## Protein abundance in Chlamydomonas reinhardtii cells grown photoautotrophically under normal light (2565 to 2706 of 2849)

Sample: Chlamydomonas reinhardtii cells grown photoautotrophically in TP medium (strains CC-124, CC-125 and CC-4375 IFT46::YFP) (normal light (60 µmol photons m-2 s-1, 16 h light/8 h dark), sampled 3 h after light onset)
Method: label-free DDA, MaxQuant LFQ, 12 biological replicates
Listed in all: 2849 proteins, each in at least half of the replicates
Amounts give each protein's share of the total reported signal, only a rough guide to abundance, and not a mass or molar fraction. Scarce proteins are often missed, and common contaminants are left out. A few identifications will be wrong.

(1 of 2) PTHR12231:SF112 - RHODANESE-LIKE DOMAIN-CONTAINING PROTEIN 14, CHLOROPLASTIC (CHLRE_01g003550v5): 13 ppm; 3-beta hydroxysteroid dehydrogenase/epimerase___(1 of 2) K07748 - sterol-4alpha-carboxylate 3-dehydrogenase (decarboxylating) (E1.1.1.170, NSDHL, ERG26) (ERG6) [CHLRE_10g442200v5]: 13 ppm; (1 of 18) PTHR10774 - EXTENDED SYNAPTOTAGMIN-RELATED (CHLRE_12g559450v5): 13 ppm; Axonemal inner arm dynein heavy chain, dynein c (monomeric)___(1 of 4) PTHR10676:SF242 - DYNEIN HEAVY CHAIN 3, AXONEMAL (DHC9) [CHLRE_02g141606v5]: 13 ppm; (1 of 7) PF04832 - SOUL heme-binding protein (SOUL) (CHLRE_11g467784v5): 13 ppm; (1 of 3) PF01985 - CRS1 / YhbY (CRM) domain (CRS1_YhbY) (CHLRE_14g630301v5): 13 ppm; Calpain family cysteine protease___(1 of 3) KOG0037 - Ca2+-binding protein, EF-Hand protein superfamily (CAL1) [CHLRE_03g200050v5]: 13 ppm; Nucleolar protein___(1 of 1) K14766 - nucleolar protein 14 (NOP14, UTP2) (NOP14) [CHLRE_06g260850v5]: 13 ppm; (1 of 1) K14859 - ribosome biogenesis protein SSF1/2 (SSF1_2) (CHLRE_10g450879v5): 13 ppm; ATM/ATR-related phosphatidylinositol 3-kinase___(1 of 1) K08874 - transformation/transcription domain-associated protein (TRRAP) (ATR2) [CHLRE_02g088750v5]: 13 ppm; //unknown protein// (CHLRE_02g113950v5): 13 ppm; (1 of 1) PF00069//PF01590 - Protein kinase domain (Pkinase) // GAF domain (GAF) (CHLRE_09g393650v5): 13 ppm; //unknown protein// (CHLRE_03g179901v5): 13 ppm; (1 of 1) PF12070 - Protein of unknown function (DUF3550/UPF0682) (DUF3550) (CHLRE_14g633100v5): 13 ppm; (1 of 1) PTHR11732//PTHR11732:SF34 - ALDO/KETO REDUCTASE // 1,5-ANHYDRO-D-FRUCTOSE REDUCTASE (CHLRE_04g218500v5): 13 ppm; //unknown protein// (CHLRE_06g278126v5): 13 ppm; (1 of 1) K11806 - WD repeat and SOF domain-containing protein 1 (WDSOF1) (CHLRE_07g318702v5): 13 ppm; (1 of 1) PTHR10663:SF186 - PROTEIN M02B7.5, ISOFORM A (CHLRE_09g390319v5): 13 ppm; tRNA uridine 5-carboxymethylaminomethyl modification enzyme___(1 of 1) K03495 - tRNA uridine 5-carboxymethylaminomethyl modification enzyme (gidA, mnmG, MTO1) (CHLRE_10g428678v5): 13 ppm; Peptidyl-prolyl cis-trans isomerase, FKBP-type___(1 of 2) PTHR10516:SF308 - PEPTIDYL-PROLYL CIS-TRANS ISOMERASE FKBP17-2, CHLOROPLASTIC-RELATED (FKB17-1) [CHLRE_09g399300v5]: 13 ppm; Mitogen-Activated Protein Kinase___(1 of 1) K14512 - mitogen-activated protein kinase 6 (MPK6) (MAPK8) [Cre01.g010000.t1.2]: 13 ppm; (1 of 1) PTHR31223:SF11 - LOG FAMILY PROTEIN YJL055W (CHLRE_07g340900v5): 13 ppm; (1 of 2) 1.3.1.89 - tRNA-dihydrouridine(47) synthase (NAD(P)(+)) / tRNA-dihydrouridine synthase 3 (CHLRE_04g229948v5): 13 ppm; Histone acetyltransferase___(1 of 1) PTHR23091:SF206 - ACYL-COA N-ACYLTRANSFERASE DOMAIN-CONTAINING PROTEIN (NAT4) [CHLRE_01g002250v5]: 13 ppm; Glucosidase 1___(1 of 1) 3.2.1.106 - Mannosyl-oligosaccharide glucosidase / Processing A-glucosidase I (GLC1) [CHLRE_13g579734v5]: 13 ppm.
dUTP diphosphatase___(1 of 1) 3.6.1.23 - dUTP diphosphatase / dUTPase (NSG10) [CHLRE_16g667850v5]: 13 ppm; DEAD/DEAH box helicase___(1 of 5) K12823 - ATP-dependent RNA helicase DDX5/DBP2 (DDX5, DBP2) (HEL29) [CHLRE_06g291150v5]: 13 ppm; Protein tyrosine phosphatase___(1 of 1) KOG0791 - Protein tyrosine phosphatase, contains fn3 domain (PTP3) [CHLRE_12g524450v5]: 13 ppm; (1 of 1) KOG0697 - Protein phosphatase 1B (formerly 2C) (CHLRE_16g672397v5): 13 ppm; Putative phosphoserine phosphatase___(1 of 2) K01079 - phosphoserine phosphatase (serB, PSPH) (CHLRE_04g217955v5): 13 ppm; (1 of 1) PF07223 - Protein of unknown function (DUF1421) (DUF1421) (CHLRE_13g590650v5): 13 ppm; Prolyl 4-hydroxylase 1___(1 of 2) PTHR10869:SF66 - OXIDOREDUCTASE, 2OG-FE(II) OXYGENASE FAMILY PROTEIN-RELATED (PFH1) [CHLRE_10g424900v5]: 13 ppm; //unknown protein// (CHLRE_12g499150v5): 12 ppm; RNase Z-like protein___(1 of 1) KOG2121 - Predicted metal-dependent hydrolase (beta-lactamase superfamily) (TRZ4) [CHLRE_01g039900v5]: 12 ppm; Arabinose chain extension enzyme for HRGP 1___(1 of 3) PTHR10994//PTHR10994:SF69 - RETICULON // PROLINE-RICH PROTEIN 18 (AXT1) [CHLRE_14g629000v5]: 12 ppm; Mitochondrial substrate carrier protein___(1 of 1) K15121 - solute carrier family 25, member 44 (SLC25A44) (MCP6) [CHLRE_02g092050v5]: 12 ppm; (1 of 2) PTHR10903:SF47 - TRANSLOCASE OF CHLOROPLAST 120, CHLOROPLASTIC-RELATED (CHLRE_17g707500v5): 12 ppm; Nucleoredoxin___(1 of 3) K17609 - nucleoredoxin (NRX4) [CHLRE_16g647534v5]: 12 ppm; (1 of 1) PTHR30222 - SPERMIDINE/PUTRESCINE-BINDING PERIPLASMIC PROTEIN (CHLRE_06g292100v5): 12 ppm; Homoserine dehydrogenase___(1 of 2) K12524 - bifunctional aspartokinase / homoserine dehydrogenase 1 (thrA) (HSD1) [CHLRE_02g109550v5]: 12 ppm; //unknown protein// (CHLRE_03g163700v5): 12 ppm; Subtilisin-like protease___(1 of 5) PTHR10795:SF157 - MEMBRANE-BOUND TRANSCRIPTION FACTOR PEPTIDASE, SITE 1 (SUB11) [CHLRE_16g685250v5]: 12 ppm; Importin beta___(1 of 1) K18752 - transportin-1 (TNPO1) (TRN1) [CHLRE_12g520550v5]: 12 ppm; Molybdopterin cofactor sulfurase___(1 of 1) PTHR14237//PTHR14237:SF30 - MOLYBDOPTERIN COFACTOR SULFURASE MOSC // MITOCHONDRIAL AMIDOXIME-REDUCING COMPONENT 1 (CNX5) [Cre09.g389089.t1.2]: 12 ppm; Xylulose kinase___(1 of 1) 2.7.1.17 - Xylulokinase / Xylulose kinase (XYK1) [CHLRE_02g098150v5]: 12 ppm; DEAD-box RNA helicase___(1 of 1) PTHR24031//PTHR24031:SF219 - RNA HELICASE // ATP-DEPENDENT RNA HELICASE DDX5-RELATED (HEL6) [CHLRE_01g028200v5]: 12 ppm; (1 of 5) PF07496 - CW-type Zinc Finger (zf-CW) (CHLRE_10g426335v5): 12 ppm; Dynein regulatory complex subunit 4 (DRC4) [Q7XJ96]: 12 ppm; Phosphoglycolate phosphatase___(1 of 3) 3.1.3.18 - Phosphoglycolate phosphatase (PGP2) [CHLRE_10g438100v5]: 12 ppm; //unknown protein// (CHLRE_12g495500v5): 12 ppm.
//unknown protein// (CHLRE_12g490650v5): 12 ppm; Mitochondrial ribosomal protein L21___(1 of 1) K02888 - large subunit ribosomal protein L21 (RP-L21, MRPL21, rplU) (MRPL21) [CHLRE_09g388550v5]: 12 ppm; (1 of 1) K00249//K11729 - acyl-CoA dehydrogenase (ACADM, acd) // acyl-CoA dehydrogenase family member 10 (ACAD10) (CHLRE_16g675850v5): 12 ppm; //unknown protein// (CHLRE_12g540450v5): 12 ppm; (1 of 1) 5.3.3.1 - Steroid Delta-isomerase / Steroid isomerase (CPLD29) [CHLRE_02g088500v5]: 12 ppm; //unknown protein// (CHLRE_03g148000v5): 12 ppm; (1 of 2) PTHR32100//PTHR32100:SF10 - FAMILY NOT NAMED // OMEGA-6 FATTY ACID DESATURASE, CHLOROPLASTIC (CHLRE_06g288650v5): 12 ppm; (1 of 2) K05770 - benzodiazapine receptor (BZRP) (CHLRE_03g175500v5): 12 ppm; PRLI-interacting factor L___(1 of 2) PTHR13748//PTHR13748:SF45 - COBW-RELATED // SUBFAMILY NOT NAMED (LCI15) [CHLRE_16g685050v5]: 12 ppm; Flagellar Associated Protein 206___(1 of 1) PTHR21442:SF0 - UPF0704 PROTEIN C6ORF165 (FAP206) [CHLRE_04g230340v5]: 12 ppm; (1 of 1) K12847 - U4/U6.U5 tri-snRNP-associated protein 2 (USP39, SAD1) (CHLRE_17g721600v5): 12 ppm; Short-chain dehydrogenase/reductase___(1 of 1) 1.1.1.121 - Aldose 1-dehydrogenase (NAD(+)) (CHLRE_01g047600v5): 12 ppm; Short-chain dehydrogenase/reductase___(1 of 1) 1.1.1.197 - 15-hydroxyprostaglandin dehydrogenase (NADP(+)) (CHLRE_17g731350v5): 11 ppm; (1 of 1) PTHR14154//PTHR14154:SF3 - UPF0041 BRAIN PROTEIN 44-RELATED // MITOCHONDRIAL PYRUVATE CARRIER 1 (CHLRE_02g113100v5): 11 ppm; (1 of 1) K13165 - splicing factor, arginine/serine-rich 12 (SFRS12) (CHLRE_16g672150v5): 11 ppm; //unknown protein// (CHLRE_03g206450v5): 11 ppm; Coiled-Coil Flagellar Associated Protein 138___(1 of 2) PTHR23241 - LATE EMBRYOGENESIS ABUNDANT PLANTS LEA-RELATED (FAP138) [CHLRE_14g632350v5]: 11 ppm; (1 of 1) PF00097//PF04536 - Zinc finger, C3HC4 type (RING finger) (zf-C3HC4) // TLP18.3, Psb32 and MOLO-1 founding proteins of phosphatase (TPM) (CHLRE_10g453350v5): 11 ppm; //unknown protein// (CHLRE_16g684250v5): 11 ppm; (1 of 1) PTHR16222//PTHR16222:SF15 - ADP-RIBOSYLGLYCOHYDROLASE // SUBFAMILY NOT NAMED (CHLRE_01g016150v5): 11 ppm; Uncharacterized protein (IFT70) [CHLRE_07g342200v5]: 11 ppm; //unknown protein// (CHLRE_02g093350v5): 11 ppm; Uncharacterized protein (CHLRE_10g443350v5): 11 ppm; DEAD/DEAH box helicase___(1 of 1) K14776 - ATP-dependent RNA helicase DDX10/DBP4 (HEL13) [CHLRE_03g156150v5]: 11 ppm; Sulfite reductase___(1 of 1) 1.8.1.2 - Assimilatory sulfite reductase (NADPH) / Sulfite reductase (NADPH) (SIR3) [CHLRE_03g180300v5]: 11 ppm.
(1 of 1) K14786 - protein KRI1 (KRI1) (CHLRE_10g441450v5): 11 ppm; Defective in cullin neddylation protein (CHLRE_12g487400v5): 11 ppm; (1 of 1) PTHR23076:SF71 - CELL DIVISION PROTEIN ISOLOG (CHLRE_17g739752v5): 11 ppm; COP9 signalosome subunit___(1 of 1) K12176 - COP9 signalosome complex subunit 2 (COPS2, CSN2, TRIP15) (CSN2) [CHLRE_01g030800v5]: 11 ppm; Rythm Of Chloroplast 23___(1 of 2) PTHR23181 - RHO GTPASE ACTIVATING PROTEIN (ROC23) [CHLRE_12g548900v5]: 11 ppm; (1 of 2) 3.6.1.19 - Nucleoside-triphosphate diphosphatase / Nucleoside-triphosphate pyrophosphatase (CHLRE_02g095089v5): 11 ppm; (1 of 2) K05658 - ATP-binding cassette, subfamily B (MDR/TAP), member 1 (ABCB1) (CHLRE_17g725200v5): 11 ppm; (1 of 1) PTHR10566//PTHR10566:SF83 - CHAPERONE-ACTIVITY OF BC1 COMPLEX CABC1 -RELATED // SUBFAMILY NOT NAMED (CHLRE_13g565260v5): 11 ppm; DEAD/DEAH-box helicase possibly plastid targeted___(1 of 1) KOG0947 - Cytoplasmic exosomal RNA helicase SKI2, DEAD-box superfamily (HEL5) [CHLRE_01g027150v5]: 11 ppm; //unknown protein// (CHLRE_03g211409v5): 11 ppm; (1 of 1) 2.4.2.21 - Nicotinate-nucleotide--dimethylbenzimidazole phosphoribosyltransferase / phosphoribosyltransferase (CHLRE_12g555500v5): 11 ppm; (1 of 96) PF01753 - MYND finger (zf-MYND) (CHLRE_03g178400v5): 11 ppm; (1 of 1) K14572 - midasin (MDN1, REA1) (CHLRE_03g161800v5): 11 ppm; Conserved in the Green Lineage and Diatoms (CGLD26) [CHLRE_02g144850v5]: 11 ppm; (1 of 4) K06067 - histone deacetylase 1/2 (HDAC1_2) (CHLRE_11g467751v5): 11 ppm; Protein with WW and FF domains___(1 of 1) K12821 - pre-mRNA-processing factor 40 (PRPF40, PRP40) (CHLRE_07g351000v5): 11 ppm; ARF-like GTPase___(1 of 1) K07955 - ADP-ribosylation factor-like protein 8 (ARL8) (ARL8) [CHLRE_17g708250v5]: 11 ppm; DNA-directed RNA polymerase II, largest subunit___(1 of 1) K03006 - DNA-directed RNA polymerase II subunit RPB1 (RPB1, POLR2A) (RPB1) [CHLRE_16g680900v5]: 11 ppm; Conserved in the Green Lineage___(1 of 1) KOG3306 - Predicted membrane protein (CGL149) [CHLRE_07g340650v5]: 11 ppm; Histone deacetylase complex subunit SAP30 Sin3 binding domain-containing protein (CHLRE_01g051450v5): 11 ppm; Conserved in the Green Lineage___(1 of 1) PTHR14859 - CALCOFLUOR WHITE HYPERSENSITIVE PROTEIN PRECURSOR (CGL152) [CHLRE_17g733950v5]: 11 ppm; (1 of 4) PF04073 - Aminoacyl-tRNA editing domain (tRNA_edit) (CHLRE_07g338250v5): 11 ppm; Prolyl 4-hydroxylase 11___(1 of 2) PTHR10869//PTHR10869:SF79 - PROLYL 4-HYDROXYLASE ALPHA SUBUNIT // SUBFAMILY NOT NAMED (PFH11) [CHLRE_02g100050v5]: 11 ppm; //unknown protein// (CHLRE_12g515700v5): 11 ppm; (1 of 1) PTHR19211//PTHR19211:SF56 - ATP-BINDING TRANSPORT PROTEIN-RELATED // SUBFAMILY NOT NAMED (CHLRE_06g271850v5): 10 ppm.
Conserved Serine/Threonine Protein Kinase___(1 of 6) PTHR24349:SF23 - MAP KINASE-ACTIVATED PROTEIN KINASE 5 (CHLRE_19g750597v5): 10 ppm; Zeta2 subunit of COP-I complex___(1 of 1) PTHR11043:SF1 - F9L1.32 PROTEIN (COPZ2) [CHLRE_12g561200v5]: 10 ppm; ATF1 [CHLRE_08g375500v5]: 10 ppm; Flagellar Associated Protein 27 (FAP27) [CHLRE_14g611100v5]: 10 ppm; Amine oxidase, flavin-containing___(1 of 2) 1.5.3.17 - Non-specific polyamine oxidase / Polyamine oxidase (AOF1) [CHLRE_09g389250v5]: 10 ppm; LHCB7 [CHLRE_02g110750v5]: 10 ppm; PAS Sensory Domain Flagellar Associated Protein 154___(1 of 28) PTHR31600//PTHR31600:SF2 - FAMILY NOT NAMED // TINY MACROCYSTS PROTEIN B-RELATED (FAP154) [CHLRE_08g362100v5]: 10 ppm; (1 of 2) PF07366 - SnoaL-like polyketide cyclase (SnoaL) (CHLRE_16g655650v5): 10 ppm; (1 of 1) PTHR21686:SF12 - DEOXYNUCLEOTIDYLTRANSFERASE TERMINAL-INTERACTING PROTEIN 2 (CHLRE_03g194150v5): 10 ppm; Flagellar Associated Protein 180___(1 of 2) K00942 - guanylate kinase (E2.7.4.8, gmk) (FAP180) [CHLRE_08g377350v5]: 10 ppm; (1 of 1) PF02893//PF16016 - GRAM domain (GRAM) // Domain of unknown function (DUF4782) (DUF4782) (CHLRE_16g664050v5): 10 ppm; DEAD/DEAH box helicase___(1 of 1) K14777 - ATP-dependent RNA helicase DDX47/RRP3 (HEL51) [CHLRE_12g505200v5]: 10 ppm; (1 of 2) PF07082 - Protein of unknown function (DUF1350) (DUF1350) (CHLRE_06g278264v5): 10 ppm; Conserved, expressed protein with meprin and TRAF homology domain___(1 of 2) PTHR24007 - BRCA1-ASSOCIATED PROTEIN (CGL82) [CHLRE_12g494000v5]: 10 ppm; Flagellar Associated Protein 210___(1 of 1) PTHR28663//PTHR28663:SF1 - FAMILY NOT NAMED // COILED-COIL DOMAIN-CONTAINING PROTEIN 173 (FAP210) [CHLRE_02g078550v5]: 10 ppm; //unknown protein// (CHLRE_13g587800v5): 10 ppm; DnaJ-like protein___(1 of 2) K09531 - DnaJ homolog subfamily C member 11 (DNAJC11) (DNJ23) [CHLRE_06g308150v5]: 10 ppm; Component of oligomeric golgi complex___(1 of 1) PTHR13302 - CONSERVED OLIGOMERIC GOLGI COMPLEX COMPONENT 3 (COG3) [CHLRE_03g203750v5]: 9.9 ppm; (1 of 1) K14787 - multiple RNA-binding domain-containing protein 1 (MRD1, RBM19) (CHLRE_16g685200v5): 9.9 ppm; translation factor___(1 of 1) PTHR17490//PTHR17490:SF7 - SUA5 // SUBFAMILY NOT NAMED (CPL11) [CHLRE_01g015950v5]: 9.8 ppm; Putative UPF2 regulator of nonsense transcripts___(1 of 1) K14327 - regulator of nonsense transcripts 2 (UPF2, RENT2) (UPF2) [CHLRE_17g729250v5]: 9.7 ppm; (1 of 1) K10590 - E3 ubiquitin-protein ligase TRIP12 (TRIP12) (CHLRE_07g312900v5): 9.7 ppm; (1 of 1) PF11282 - Protein of unknown function (DUF3082) (DUF3082) (CHLRE_03g167400v5): 9.7 ppm; ATP-dependent subunit of the HslUV protease___(1 of 2) K03667 - ATP-dependent HslUV protease ATP-binding subunit HslU (hslU) (HSLU1) [CHLRE_12g510900v5]: 9.6 ppm; //unknown protein// (CHLRE_05g244350v5): 9.6 ppm.
RNA polymerase II-associated factor 1___(1 of 1) K15174 - RNA polymerase II-associated factor 1 (PAF1) (PAF1) [CHLRE_12g520250v5]: 9.6 ppm; Flagellar Inner Arm Dynein I1/f Intermediate Chain___(1 of 1) PTHR12442:SF5 - WD REPEAT-CONTAINING PROTEIN 63 (DIC3) [CHLRE_16g674515v5]: 9.6 ppm; (1 of 1) K18532 - adenylate kinase (AK6, FAP7) (CHLRE_02g081550v5): 9.6 ppm; Pre-mRNA splicing factor___(1 of 1) K12870 - pre-mRNA-splicing factor ISY1 (ISY1) (CHLRE_10g427150v5): 9.6 ppm; Rubisco LSMT substrate-binding domain-containing protein (CHLRE_12g524500v5): 9.6 ppm; (1 of 2) K00464 - all-trans-8-apo-beta-carotenal 15,15-oxygenase (diox1) (CHLRE_12g488350v5): 9.5 ppm; (1 of 3) PTHR24349//PTHR24349:SF121 - SERINE/THREONINE-PROTEIN KINASE // SUBFAMILY NOT NAMED (CHLRE_03g144484v5): 9.5 ppm; plastid lipid associated protein___(1 of 16) PF04755 - PAP_fibrillin (PAP_fibrillin) (PLAP5) [CHLRE_03g176350v5]: 9.5 ppm; //unknown protein// (FAP196) [CHLRE_17g728650v5]: 9.5 ppm; conserved protein required for cyt b6 assembly___(1 of 2) PF11152 - Protein of unknown function (DUF2930) (DUF2930) (CCB2) [CHLRE_12g537850v5]: 9.5 ppm; DEAD/DEAH box helicase, possible nuclear pre-mRNA splicing factor___(1 of 1) K12858 - ATP-dependent RNA helicase DDX23/PRP28 (DDX23, PRP28) (CHLRE_13g592150v5): 9.5 ppm; //unknown protein// (CHLRE_14g615450v5): 9.3 ppm; Uncharacterized protein (FAP57) [CHLRE_04g217914v5]: 9.3 ppm; Target of rapamycin___(1 of 1) K07203 - FKBP12-rapamycin complex-associated protein (FRAP) (TOR1) [CHLRE_09g400553v5]: 9.3 ppm; Cytochrome P450 reductase, possibly CYP505 family___(1 of 2) 1.6.2.4 - NADPH--hemoprotein reductase / TPNH-cytochrome c reductase (NCR2) [CHLRE_01g039350v5]: 9.3 ppm; Pherophorin-chlamydomonas homolog 38___(1 of 70) PF12499 - Pherophorin (DUF3707) (PHC38) [CHLRE_02g094450v5]: 9.3 ppm; //unknown protein// (CHLRE_12g535350v5): 9.2 ppm.